PCTP phosphatidylcholine transfer protein in Equus caballus [ENSECAP00000016836]

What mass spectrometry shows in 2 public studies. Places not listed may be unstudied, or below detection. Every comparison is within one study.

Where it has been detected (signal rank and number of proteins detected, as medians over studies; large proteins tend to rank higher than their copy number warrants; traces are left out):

- left ventricle | rank 2100 of 4500 (1 study)
- deep digital flexor tendon | rank 2000 of 3900 (1 study)
- left atrium | rank 2200 of 4500 (1 study)
- right atrium | rank 2400 of 4800 (1 study)
- right ventricle | rank 2400 of 4600 (1 study)